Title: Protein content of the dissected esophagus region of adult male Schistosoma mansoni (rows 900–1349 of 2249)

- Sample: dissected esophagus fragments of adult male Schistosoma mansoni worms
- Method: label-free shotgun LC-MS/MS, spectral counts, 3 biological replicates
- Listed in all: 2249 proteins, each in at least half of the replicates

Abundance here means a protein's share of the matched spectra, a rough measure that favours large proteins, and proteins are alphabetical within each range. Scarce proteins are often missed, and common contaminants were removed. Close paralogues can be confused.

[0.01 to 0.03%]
- ER membrane protein complex subunit 1 (A0A3Q0KBM3)
- Family C2 unassigned peptidase (C02 family) (A0A3Q0KBN6)
- RNA and export factor binding protein, putative (A0A3Q0KBU1)
- Putative bcl2-associated athanogene (A0A3Q0KBW1)
- Heterogeneous nuclear ribonucleoprotein l (Hnrnp l), putative (A0A3Q0KBW8)
- Charged multivesicular body protein 5 (A0A3Q0KC76)
- DUF1907 domain-containing protein (A0A3Q0KC96)
- Putative guanine-nucleotide-exchange-factor (A0A3Q0KCF1)
- Eukaryotic translation initiation factor 3 subunit J (A0A3Q0KCF8)
- RNA helicase (A0A3Q0KCI5)
- non-specific serine/threonine protein kinase (A0A3Q0KCJ4)
- Putative rab (A0A3Q0KCU2)
- Putative phospholipase A-2-activating protein (A0A3Q0KCV0)
- NADH dehydrogenase [ubiquinone] iron-sulfur protein 4, mitochondrial (A0A3Q0KCV2)
- UPAR/Ly6 domain-containing protein (A0A3Q0KD07)
- NudC domain-containing protein 1 (A0A3Q0KD39)
- UBX domain-containing protein (A0A3Q0KD47)
- UBX domain-containing protein 4 (A0A3Q0KDE0)
- Sugar nucleotide epimerase related (A0A3Q0KDE7)
- Signal peptidase complex subunit 2 (A0A3Q0KDE8)
- Mannosyl-oligosaccharide glucosidase (A0A3Q0KDF2)
- Tetraspanin (A0A3Q0KDF8)
- Lipase maturation factor (A0A3Q0KDM3)
- Transport and Golgi organization protein 1 (A0A3Q0KDP6)
- Coiled-coil domain-containing protein 25 (A0A3Q0KDR2)
- mannose-1-phosphate guanylyltransferase (A0A3Q0KDS2)
- Putative 4.1 G protein (A0A3Q0KDW0)
- Ubiquitin conjugation factor E4 A (A0A3Q0KDX8)
- Putative liquid facets (A0A3Q0KE09)
- Vesicle-trafficking protein SEC22b (A0A3Q0KEG2)
- Adenosine deaminase (A0A3Q0KEH2)
- Putative prothymosin alpha-B (A0A3Q0KEN6)
- Niemann-pick C1 (NPC1) (A0A3Q0KEP8)
- Methionine--tRNA ligase, cytoplasmic (A0A3Q0KET6)
- Synaptosomal associated protein, putative (A0A3Q0KF46)
- rRNA 2'-O-methyltransferase fibrillarin (A0A3Q0KF71)
- Putative mitotic checkpoint protein bub3 (A0A3Q0KF79)
- DNA sliding clamp PCNA (A0A3Q0KFF1)
- Mitogen-activated protein kinase (A0A3Q0KFK2)
- Protein HID1 (A0A3Q0KFT0)
- Putative surface protein PspC (A0A3Q0KG58)
- Putative rab6-interacting protein 2 (ERC protein 1) (A0A3Q0KGI4)
- Nonsense-mediated mRNA decay protein 1 (Rent1),putative (A0A3Q0KGM5)
- Inosine triphosphate pyrophosphatase (A0A3Q0KGU1)
- Putative clathrin coat assembly protein ap-1 (A0A3Q0KGX2)
- Putative calcium/calmodulin-dependent protein kinase (A0A3Q0KH15)
- Putative tumor protein d52 (A0A3Q0KH19)
- Putative neuronal calcium sensor (A0A3Q0KH73)
- Vacuolar protein sorting-associated protein 28 homolog (A0A3Q0KH76)
- Myb domain-containing protein (A0A3Q0KHA3)
- peptidylprolyl isomerase (A0A3Q0KHB7)
- Proteolipid protein (A0A3Q0KHN5)
- Proteasome subunit beta (A0A3Q0KHT5)
- Myb-like protein AA (A0A3Q0KHX9)
- cGMP-dependent protein kinase (A0A3Q0KI04)
- SUI1 domain-containing protein (A0A3Q0KI18)
- Neuroendocrine convertase 2 (A0A3Q0KI37)
- E2 ubiquitin-conjugating enzyme (A0A3Q0KIF4)
- Sly1-related (A0A3Q0KII1)
- Ubiquitin carboxyl-terminal hydrolase (A0A3Q0KII8)
- Xaa-Pro dipeptidase (A0A3Q0KJ07)
- Phosphatase 2a regulatory subunit-related (A0A3Q0KJ13)
- AP-1 complex subunit gamma (A0A3Q0KJ72)
- Hepatocyte growth factor-regulated tyrosine kinase substrate (A0A3Q0KJA8)
- Phenylalanine--tRNA ligase beta subunit (A0A3Q0KJB0)
- Alpha-MPP (A0A3Q0KJC3)
- protein kinase C (A0A3Q0KJD6)
- Adenosylhomocysteinase (A0A3Q0KJH3)
- phenylalanine--tRNA ligase (A0A3Q0KJS7)
- Nocturnin (A0A3Q0KJY7)
- U5 small nuclear ribonucleoprotein 200 kDa helicase (A0A3Q0KK47)
- Nitrilase-related (A0A3Q0KK90)
- Rgpr-related (A0A3Q0KKE7)
- (Dihydro)ceramide Synthase (LAG1) (A0A3Q0KKF1)
- Putative centaurin alpha (A0A3Q0KKI3)
- Synaptobrevin, putative/Pfam:PF00957 (A0A3Q0KKK3)
- Putative fad oxidoreductase (A0A3Q0KKL2)
- Acetyl-CoA carboxylase (A0A3Q0KKN1)
- Islet cell autoantigen, putative (A0A3Q0KL51)
- Secretory carrier-associated membrane protein (A0A3Q0KL87)
- GRIP domain-containing protein (A0A3Q0KLK8)
- Ge1_WD40 domain-containing protein (A0A3Q0KLN6)
- Prominin (Prom) protein, putative (A0A3Q0KLQ0)
- PID domain-containing protein (A0A3Q0KLQ8)
- Ras-associating domain-containing protein (A0A3Q0KLT4)
- cAMP-dependent protein kinase type II regulatory subunit (A0A3Q0KLT7)
- protein kinase C (A0A3Q0KLX8)
- Fatty acid desaturase, putative (A0A3Q0KLZ3)
- Cytochrome c oxidase assembly factor 6 homolog (A0A3Q0KLZ7)
- Subfamily A1A unassigned peptidase (A01 family) (A0A3Q0KM05)
- Putative rab15, 13, 10, 1, 35, 5, and (A0A3Q0KM10)
- RuvB-like helicase (A0A3Q0KM13)
- mitogen-activated protein kinase (A0A3Q0KM47)
- Translational activator gcn1-related (A0A3Q0KMA0)
- Putative zinc finger protein (A0A3Q0KMC4)
- glutamine--fructose-6-phosphate transaminase (isomerizing) (A0A3Q0KML9)
- SHSP domain-containing protein (A0A3Q0KMU8)
- Polypyrimidine tract binding protein, putative (A0A3Q0KMW9)
- Putative cop9 signalosome complex subunit (A0A3Q0KN54)
- Epsin 4/enthoprotin, putative (A0A3Q0KN75)
- Purple acid phosphatase (A0A3Q0KN95)
- Hypothetical Schistosoma spp. protein UPF0506 (A0A3Q0KNE4)
- Nuclear pore membrane glycoprotein gp210-related (A0A3Q0KNR4)
- Putative thioredoxin-like protein (A0A3Q0KNS8)
- MFS domain-containing protein (A0A3Q0KP03)
- Syntaxin binding protein-1,2,3, putative (A0A3Q0KP16)
- Putative leucine-rich transmembrane proteins (A0A3Q0KPC2)
- Citrate transport protein (A0A3Q0KPL7)
- Putative receptor protein tyrosine phosphatase n,(Ia2) (A0A3Q0KPM1)
- 1-phosphatidylinositol 4-kinase (A0A3Q0KPU1)
- Serpin, putative (A0A3Q0KQJ9)
- Serine/threonine kinase (A0A3Q0KQK0)
- Cysteine-rich with egf-like domains protein (A0A3Q0KQR3)
- Putative lim domain (A0A3Q0KQT0)
- Nucleoprotein TPR (A0A3Q0KR67)
- Ran binding protein 9-related (A0A3Q0KRC5)
- Putative succinate semialdehyde dehydrogenase (A0A3Q0KRE5)
- Putative arsenite-resistance protein 2 (A0A3Q0KRJ7)
- DH domain-containing protein (A0A3Q0KRP4)
- Ig-like domain-containing protein (A0A3Q0KRS0)
- Cation-transporting ATPase (A0A3Q0KRW0)
- Glycine cleavage system H protein (A0A3Q0KRX6)
- Propionyl-CoA carboxylase beta chain, mitochondrial (A0A3Q0KRY4)
- Translation initiation factor eIF2B subunit delta (A0A3Q0KS24)
- Doublecortin domain-containing protein (A0A3Q0KS32)
- Putative flightless-I (A0A3Q0KS46)
- Putative collagen alpha-1(V) chain (A0A3Q0KS63)
- RNA helicase (A0A3Q0KS67)
- Putative talin (A0A3Q0KS78)
- protein-serine/threonine phosphatase (A0A3Q0KSI8)
- Putative golgi reassembly stacking protein 2 (Grasp2) (A0A3Q0KSK0)
- Rab, putative (A0A3Q0KSM1)
- Sorting nexin, putative (A0A3Q0KSM7)
- cysteine--tRNA ligase (A0A3Q0KSS9)
- Epidermal growth factor receptor substrate 15-like 1 (A0A3Q0KST7)
- lysophospholipase (A0A3Q0KSZ8)
- Subfamily M3A non-peptidase homologue (M03 family) (A0A3Q0KT12)
- Protein MEMO1 (A0A3Q0KTB5)
- Surfeit locus protein, putative (A0A3Q0KTC7)
- Aldehyde dehydrogenase (A0A3Q0KTF3)
- NFU1 iron-sulfur cluster scaffold homolog, mitochondrial (A0A3Q0KTK2)
- Eukaryotic translation initiation factor 3 subunit E (A0A3Q0KTK9)
- Syntaxin, putative (A0A3Q0KTV4)
- Endoplasmic reticulum transmembrane protein (A0A3Q0KTV7)
- Carbamoyl phosphate synthase arginine-specific large chain (A0A3Q0KU51)
- LanC-like protein 3 (A0A3Q0KU77)
- Small nuclear ribonucleoprotein E (A0A3Q0KUZ7)
- long-chain-fatty-acid--CoA ligase (A0A3Q0KV18)
- Translation initiation factor eIF2B subunit gamma (A0A3Q0KV47)
- Putative vacuolar protein sorting 26, vps26 (A0A3Q0KV94)
- Putative retinoblastoma-binding protein 4 (Rbbp4) (A0A3Q0KVE1)
- Sec31-related protein (A0A3Q0KVF0)
- Retinol dehydrogenase 12 (A0A3Q0KVF6)
- Protein phosphatase methylesterase 1 (A0A3Q0KVG9)
- PCI domain-containing protein (A0A3Q0KVL4)
- Actin binding LIM protein family member 2-related (A0A5K4E8J8)
- Secreted protein (A0A5K4E9M7)
- Cadherin domain-containing protein (A0A5K4EDH1)
- Sortingnexin-related (A0A5K4EDT8)
- Hydroxymethylbilane hydrolyase [cyclizing] (A0A5K4EI14)
- Cell polarity protein (A0A5K4EJ70)
- Eukaryotic release factor 3-related (Erfs) (Hbs1-like) (A0A5K4EMQ9)
- Sel-1-like protein, sel-1l (A0A5K4EN91)
- Nudix hydrolase domain-containing protein (A0A5K4ENK8)
- DUF4139 domain-containing protein (A0A5K4EPJ4)
- non-specific serine/threonine protein kinase (A0A5K4EPV4)
- peptidylglycine monooxygenase (A0A5K4EQA8)
- Presequence protease, mitochondrial (A0A5K4EQR9)
- Putative nebulin (A0A5K4ESH2)
- Putative arf gtpase-activating protein (A0A5K4ESM0)
- Putative receptor protein tyrosine phosphatase n,(Ia2) (A0A5K4ET22)
- phosphoacetylglucosamine mutase (A0A5K4ETU2)
- Putative collagen alpha chain (A0A5K4EV73)
- Ragulator complex protein LAMTOR1 (A0A5K4EXE4)
- Bestrophin homolog (A0A5K4EY29)
- Elongation factor G, mitochondrial (A0A5K4F0D0)
- Choline dehydrogenase (A0A5K4F0H9)
- Glutaredoxin domain-containing protein (A0A5K4F123)
- Drebrin-like protein (A0A5K4F1H5)
- DMAP1-binding domain-containing protein (A0A5K4F1W1)
- SUN domain-containing protein (A0A5K4F203)
- Protein transport protein Sec24B (A0A5K4F275)
- Vinculin (A0A5K4F2D8)
- Collagen IV NC1 domain-containing protein (A0A5K4F2I7)
- Eukaryotic translation initiation factor 3 subunit D (A0A5K4F2J9)
- Calponin-homology (CH) domain-containing protein (A0A5K4F2Q4)
- Solute carrier family 12 member 6 (A0A5K4F357)
- TIR domain-containing protein (A0A5K4F3K7)
- V-type proton ATPase subunit H (A0A5K4F3X0)
- Quinolinate phosphoribosyltransferase [decarboxylating] (A0A5K4F3X5)
- Annexin, putative (A0A5K4F451)
- Secreted protein (A0A5K4F4B1)
- Peroxidase (A0A5K4F4L5)
- Prefoldin subunit 4 (A0A5K4F547)
- Choline transporter-like protein (A0A5K4F551)
- PDZ domain-containing protein (A0A5K4F5C9)
- Plectin (A0A5K4F5Q6)
- Transmembrane 9 superfamily member (A0A5K4F5T6)
- Retinol dehydrogenase 12 (A0A5K4F5X6)
- Large ribosomal subunit protein uL15 (A0A5K4F6K1)
- O-methyltransferase (A0A5K4F6Z2)
- Ras family protein (A0A5K4F705)
- Wiskott-Aldrich syndrome protein family member (A0A5K4F7G3)
- Large ribosomal subunit protein mL37 (A0A5K4F7G6)
- Myeloid-derived growth factor (A0A5K4F7H2)
- Nucleosome assembly protein (A0A5K4F8R8)
- Dolichyl-diphosphooligosaccharide--protein glycosyltransferase subunit STT3A (A0A5K4F9E4)
- Malectin domain-containing protein (A0A5K4F9E9)
- HAMP domain-containing protein (A0A5K4F9F2)
- Ras-related protein Rab-25 (A0A5K4F9R9)
- Rho GTPase-activating protein 68F (A0A5K4F9V7)
- Phosphatidylinositol transfer protein (A0A5K4FAB3)
- Aminopeptidase (A0A5K4FAH9)
- ADF-H domain-containing protein (A0A5K4FAN3)
- Secreted phosphoprotein 1 (A0A5K4FAZ4)
- DDHD domain-containing protein (A0A5K4FAZ7)
- Eukaryotic translation initiation factor 5B (A0A5K4FB40)
- Uncharacterized protein (A0A5K4FB47)
- type I protein arginine methyltransferase (A0A5K4FBJ5)
- Large ribosomal subunit protein eL38 (A0A5K4FC25)
- RPN13_C domain-containing protein (A0A5K4FC42)
- ELKS/RAB6-interacting/CAST family member 2 (A0A5K4FCC9)
- Protein FAM98B (A0A5K4FCR4)
- Hydroxymethylglutaryl-CoA synthase (A0A5K4FCR8)
- PH domain-containing protein (A0A5K4FD33)
- Liprin-alpha CC2 domain-containing protein (A0A5K4FD56)
- E3 ubiquitin-protein ligase (A0A5K4FDD6)
- Actin-related protein 2/3 complex subunit 4 (A0A5K4FDI4)
- Protein pelota homolog (A0A5K4FDV2)
- Putative collagen alpha-1(V) chain (A0A5K4FDX2)
- Snf7-like protein (Bc-2) (Putative breast adenocarcinoma marker) (A0A5K4FDX5)
- MHD domain-containing protein (A0A5K4FE49)
- Ras suppressor protein 1 (A0A5K4FEG8)
- LLGL domain-containing protein (A0A5K4FEJ4)
- Ras-related protein Rab-3 (A0A5K4FFP1)
- Trichohyalin (A0A5K4FGZ9)
- Gap associated protein-related (A0AA82MCS6)
- Phosphodiesterase (A0AA82MPR5)
- Aquaporin (AQP1)
- Uncharacterized protein (c15790_g1_i1)
- UPF0506 domain-containing protein (c18731_g1_i1)
- Splicing factor U2AF subunit (C4Q2F6)
- ATP-binding cassette sub-family F member 1 (C4QJ35)
- Ubiquitin-fold modifier 1 (C4QLP6)
- Serine-threonine kinase receptor-associated protein (C4QMI1)
- MARVEL domain-containing protein (c5980_g1_i1)
- Small nuclear ribonucleoprotein Sm D1 (c6749_g1_i1)
- Putative programmed cell death (c8198_g8_i1)
- Probable histone-arginine methyltransferase CARM1 (CARM1)
- Cathepsin B-like cysteine proteinase (cb1.1)
- Protein RER1 (G4LUA8)
- Translation initiation factor eIF2B subunit epsilon (G4LUC1)
- Camp-dependent protein kinase regulatory chain,putative (G4LUC8)
- 60S ribosomal protein L18, putative (G4LUU2)
- 26S proteasome regulatory subunit RPN3 (G4LV41)
- Large ribosomal subunit protein eL22 (G4LV42)
- Protein FAM136A (G4LVF8)
- Eukaryotic peptide chain release factor subunit 1 (G4LVG1)
- Mitochondrial 60S ribosomal protein L7/L12,putative (G4LVG9)
- MAP/microtubule affinity-regulating kinase 3 (G4LVH5)
- Eukaryotic translation initiation factor 5 (G4LVM9)
- non-specific serine/threonine protein kinase (G4LW63)
- RNA helicase (G4LW67)
- Arginine/serine-rich splicing factor, putative (G4LWC0)
- Large ribosomal subunit protein eL31 (G4LWK0)
- Ubiquitin-conjugating enzyme E2 G2 (G4LWV8)
- Protein sleepless (G4LWX6)
- 26S proteasome non-ATPase regulatory subunit 7 (M67 family) (G4LX53)
- Proteasome regulatory subunit-related (G4LX66)
- 40S ribosomal protein S6 (G4LXT2)
- ADP-ribosylation factor-like protein 1 (G4LXT7)
- Actin-like protein 6, acl6 (G4LXV8)
- cystathionine beta-synthase (G4LXX5)
- NIF3-like protein 1 (G4LY02)
- Tar DNA-binding protein, putative (G4LY33)
- very-long-chain enoyl-CoA reductase (G4LY75)
- Ubiquitin-activating enzyme E1b, putative (G4LY81)
- Eukaryotic translation initiation factor 3 subunit C (G4LYI7)
- V-type proton ATPase subunit G (G4LYK6)
- Dopamine N-acetyltransferase-like (G4LYW8)
- Syntaxin-12, putative (G4LZ54)
- Protein sleepless (G4LZC5)
- Transaldolase (G4LZK0)
- NADH dehydrogenase [ubiquinone] 1 beta subcomplex subunit 11, mitochondrial (G4LZR0)
- SBF2 domain-containing protein (G4M0L4)
- SH3 domain-binding glutamic acid-rich-like protein (G4M0V9)
- Proteasome subunit alpha type (G4M183)
- O-acyltransferase (Membrane bound) domain containing protein, putative (G4M1H9)
- 26S proteasome non-ATPase regulatory subunit 8 (G4M1T7)
- Acetyl-CoA hydrolase (G4V5J1)
- Large ribosomal subunit protein uL29 (G4V5M1)
- Thioredoxin domain-containing protein 17 (G4V5Q2)
- Putative tubulin-specific chaperone B (Tubulin folding cofactor B) (G4V5V7)
- E2 ubiquitin-conjugating enzyme (G4V624)
- Bicaudal D-like protein (G4V630)
- Putative f1 (G4V672)
- phosphorylase kinase (G4V683)
- BRO1 domain-containing protein (G4V6A5)
- Mitochondrial 2-oxoglutarate/malate carrier protein (G4V6B1)
- Venom allergen-like (VAL) 13 protein (G4V6N0)
- Putative rab9 and (G4V6R4)
- Putative gaba(A) receptor-associated protein (G4V6Z2)
- Guanine nucleotide-binding protein subunit alpha (G4V734)
- Putative aquaporin-3 (G4V740)
- Serine/threonine-protein phosphatase (G4V7P4)
- Serine hydroxymethyltransferase (G4V7S8)
- Serine/threonine protein phosphatase 2A regulatory subunit (G4V7Y4)
- Putative cop-coated vesicle membrane protein P24 (Emp24/gp25l family) (G4V867)
- Coatomer subunit zeta (G4V8D5)
- PPM-type phosphatase domain-containing protein (G4V8G2)
- Putative mannose-1-phosphate guanyltransferase (G4V8W3)
- Elongation factor Ts, mitochondrial (G4V8Y1)
- Macro domain-containing protein (G4V946)
- Putative DNAj (Hsp40) homolog, subfamily C, member (G4V985)
- dynamin GTPase (G4V9Q0)
- Synaptosomal-associated protein (G4V9U7)
- Smp_200800 (G4V9Y2)
- Mitochondrial intermembrane space import and assembly protein 40 (G4VA94)
- Septin-7.2 (G4VAK1)
- Putative alpha-actinin (G4VB07)
- Calcium-binding protein 39-like (G4VB16)
- YTH domain-containing protein (G4VB52)
- Putative atp-dependent transporter (G4VB63)
- Dynein light chain (G4VB75)
- Cathepsin F (C01 family) (G4VBC4)
- SUMO-activating enzyme subunit 1 (G4VBY2)
- Aspartate aminotransferase (G4VC15)
- Tryptophan--tRNA ligase, cytoplasmic (G4VC69)
- Dihydropteridine reductase (G4VCD7)
- Putative eukaryotic translation initiation factor 4e (G4VCF5)
- Basigin (G4VD39)
- Neuropeptide-Like Protein (G4VD53)
- Putative chromobox protein (G4VDS7)
- small monomeric GTPase (G4VE67)
- Nicotinamide phosphoribosyltransferase (G4VE80)
- RNA helicase (G4VEF4)
- U1 small nuclear ribonucleoprotein 70 kDa (G4VEH2)
- RNA-binding protein 8A (G4VF55)
- Putative leucine-rich repeat-containing protein (G4VF95)
- Fibrillar collagen NC1 domain-containing protein (G4VFE1)
- Histone H2A (G4VFE8)
- peptidyl-tRNA hydrolase (G4VFP2)
- Coatomer subunit epsilon (G4VG55)
- 26S proteasome non-ATPase regulatory subunit 6 (G4VGE8)
- Putative atp synthase subunit d (G4VGY6)
- Secretory carrier-associated membrane protein (G4VH48)
- Dolichyl-diphosphooligosaccharide-proteinglycos yl transferase-related (G4VH66)
- E2 NEDD8-conjugating enzyme (G4VHA9)
- Putative eukaryotic translation initiation factor 4h (G4VHL6)
- Translocon-associated protein subunit delta (G4VHM6)
- Putative 40s ribosomal protein S14 (G4VHS0)
- Putative preprotein translocase secy subunit (Sec61) (G4VHS1)
- Putative mitochondrial carrier (G4VHS7)
- Annexin (G4VI66)
- Small nuclear ribonucleoprotein G (G4VI89)
- NADH dehydrogenase [ubiquinone] 1 alpha subcomplex subunit 8 (G4VIB9)
- RuvB-like helicase (G4VIM8)
- non-specific serine/threonine protein kinase (G4VIN1)
- Putative signal recognition particle 19 kD protein (G4VIQ2)
- Cytochrome b-c1 complex subunit 8 (G4VIZ2)
- Putative troponin I (G4VJ45)
- Putative ribonucleic acid binding protein S1 (G4VJB4)
- Small ribosomal subunit protein uS15 (G4VJD7)
- N-terminal acetlytransferase-related (G4VJK0)
- Putative beta-1,4-galactosyltransferase (G4VJK6)
- ATP synthase F(0) complex subunit e, mitochondrial (G4VJN6)
- 40S ribosomal protein S15 (G4VJN9)
- DUF727 domain-containing protein (G4VJX1)
- Phosphatidylinositol-3-phosphatase SAC1 (G4VJY4)
- Vacuolar protein-sorting-associated protein 36 (G4VK07)
- Protein-L-isoaspartate O-methyltransferase (G4VK45)
- NADH dehydrogenase [ubiquinone] 1 beta subcomplex subunit 10 (G4VK46)
- Putative nadh-ubiquinone oxidoreductase 24 kD subunit (G4VK53)
- Putative small nuclear ribonucleoprotein U1a,U2b (G4VK63)
- Protein quiver (G4VKC4)
- Mitochondrial import inner membrane translocase subunit (G4VKK3)
- Putative marvel-containing potential lipid raft-associated protein (G4VKT0)
- Signal recognition particle 54 kDa protein (G4VKV4)
- Sm protein B (G4VKW3)
- Putative prefoldin subunit (G4VL14)
- Large ribosomal subunit protein eL24 (G4VLF7)
- Putative sj-Ts1 (G4VLL6)
- MEG-8 family (G4VLP3)
- Putative gaba(A) receptor-associated protein (G4VLS0)
- Putative syntenin (G4VM57)
- Casein kinase II subunit beta (G4VM90)
- Eukaryotic translation initiation factor 4C (G4VMA1)
- Fructose-1,6-bisphosphatase isozyme 2 (G4VML1)
- Putative 40s ribosomal protein S27 (G4VN01)
- Signal peptidase complex catalytic subunit SEC11 (G4VN62)
- Putative nuclear autoantigenic sperm protein (Nasp) (G4VNL6)
- Venom protein (G4VNL7)
- NADH dehydrogenase [ubiquinone] iron-sulfur protein 5 (G4VNQ8)
- Putative geranylgeranyl pyrophosphate synthase (G4VP93)
- 40S ribosomal protein S26 (G4VPM7)
- Rhodanese domain-containing protein (G4VPN9)
- Putative atlastin (G4VPP5)
- Transformer-2-related (G4VPR1)
- Putative cc2d1b protein (G4VPR4)
- Protein phosphatase inhibitor 2 (G4VPT3)
- Putative cytoplasmic dynein intermediate chain 2, (Dhic-2) (G4VPU8)
- Putative polyadenylate binding protein (G4VPZ4)
- Large ribosomal subunit protein eL30 (G4VQR9)
- Putative growth factor receptor-bound protein (G4VQT2)
- S-(hydroxymethyl)glutathione dehydrogenase (G4VR32)
- non-specific serine/threonine protein kinase (G4VR95)
- Small ribosomal subunit protein uS12 (G4VRC6)
- Putative nadh-ubiquinone oxidoreductase 1, chain (G4VRD9)
- Putative arginine/serine-rich splicing factor (G4VRU2)
- 5-demethoxyubiquinone hydroxylase, mitochondrial (G4VRU9)
- NADH dehydrogenase [ubiquinone] 1 beta subcomplex subunit 6 (G4VSL8)
- Acyl carrier protein (G4VSN6)
- Venom protein (G4VTQ2)
- Sh3 domain-binding glutamic acid-rich-like protein (G4VTS1)
- Acetyltransferase-related (G4VTW0)
- Putative nitrogen fixation protein nifu (G4VTX8)
- 13 kDa tegumental antigen Sm13 (GA157)
- GDP-mannose 4,6-dehydratase (GMD)
- Histone deacetylase (HDAC1)
- Cytochrome b-c1 complex subunit 7 (O01374)
- Large ribosomal subunit protein eL43 (O17307)
- Uncharacterized protein (O17462)
- Hemoglobinase (P09841)
- 23 kDa integral membrane protein (P19331)
- Guanine nucleotide-binding protein G(s) subunit alpha (P30669)
- Proteasome activator PA28-gamma (PA28-gamma)
- Ecto-phosphodiesterase (PDE)
- Phosphodiesterase (PDE11)
- Pyridoxal phosphate phosphatase (PLP-Ph)
- Large ribosomal subunit protein eL14 (Q15ER7)
- Large ribosomal subunit protein eL34 (Q15ES9)
- Large ribosomal subunit protein eL36 (Q15ET2)
- 60S ribosomal protein L26-like protein (Q15ET4)
- Dynein light chain roadblock (Q15ET8)
- Ribosomal protein L15 (Q15ET9)
- Small ribosomal subunit protein uS10 (Q15EU0)
- Vacuolar assembly/sorting protein D1D2-like protein (Q15EU1)
- DIF_9 (Q1WMM8)
- Ubiquitin conjugating enzyme variant (Q2MK72)
- Small ubiquitin-related modifier (Q2VU48)
- Tetraspanin (Q86D97)
- Rho2 GTPase (Rho2)
- Large ribosomal subunit protein eL37 (RPL37)
- Septin-10 (SEPT10)
- palmitoyl-protein hydrolase (SmLPLH)
- Fumarate hydratase (Smp_158240)
- small monomeric GTPase (Smras1)
- Inactive uridine phosphorylase B (UPPB)
- RNA helicase (vlg1)
- RNA helicase (vlg2)